Metabolites of vemurafenib-resistant human A375 melanoma cells after 8 h of DMSO vehicle (negative-mode LC-MS)

A375-VR cells were derived from the BRAF-mutant A375 melanoma line by selection for resistance to the BRAF inhibitor vemurafenib. Such resistant cells rely more on mitochondrial fatty acid beta-oxidation. Here they received DMSO vehicle for 8 hours as the control in a time course of ranolazine, which blocks that oxidation. Cell pellet extracts were analysed by reversed-phase LC-MS in negative ion mode.

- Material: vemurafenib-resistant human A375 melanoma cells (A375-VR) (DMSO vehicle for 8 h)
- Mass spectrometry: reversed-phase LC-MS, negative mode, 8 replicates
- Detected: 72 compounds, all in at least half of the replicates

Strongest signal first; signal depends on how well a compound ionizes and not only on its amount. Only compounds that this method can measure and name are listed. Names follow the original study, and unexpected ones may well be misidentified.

- Phosphate
- Stearic acid
- Palmitic acid
- Pyrophosphate
- Citric acid
- Capric acid
- Malic acid
- Myristic acid
- FA 18:1
- Lauric acid
- 2-Phosphoglyceric acid or 3-Phosphoglyceric acid
- UDP-N-acetylglucosamine
- Fructose 1,6-bisphosphate
- FA 16:1
- Glutathione
- UDP-glucose
- Leucine or Isoleucine
- Docosahexaenoic acid
- Arachidonic acid
- Glucose 6-phosphate
- Glucose
- ATP
- Lactic acid
- UDP
- Docosapentaenoic acid
- 6-Phosphogluconic acid
- Valine
- Glyceraldehyde 3-phosphate or Dihydroxyacetone phosphate
- Phenylalanine
- Linoleic acid
- ADP
- Fumaric acid
- Succinic acid
- Dehydroascorbic acid
- UTP
- Glycerol 3-phosphate
- Taurine
- NAD+
- EPA
- Ribulose 5-phosphate
- Phosphoenolpyruvic acid
- Dimethylglycine
- Proline
- FA 14:1
- Threonine
- N-Acetylneuraminic acid
- 2-Hydroxyglutaric acid or Citramalic acid
- Dodecanedioic acid
- S-Glutathionylcysteine
- CDP
- CMP-N-acetylneuraminic acid
- GDP
- Histidine
- Itaconic acid
- Caproic acid
- Cytidine
- Pyruvic acid
- 2-Oxoglutaric acid
- Dihomo-gamma-linolenic acid
- CTP
- Serine
- Sedoheptulose 1-phosphate
- 1,3-Bisphosphoglyceric acid
- GTP
- NADP+
- UMP
- Uracil
- Ascorbic acid
- alpha-Linolenic acid
- Adenine
- FMN
- dCMP

Phosphate, stearic acid and palmitic acid top the list, with citrate, malate and glycolytic intermediates close behind. Polyunsaturated fatty acids are detected, including docosahexaenoic, arachidonic and docosapentaenoic acid, which matter for the ferroptosis sensitivity studied in these cells. Saturated free fatty acids are frequent background signals in LC-MS.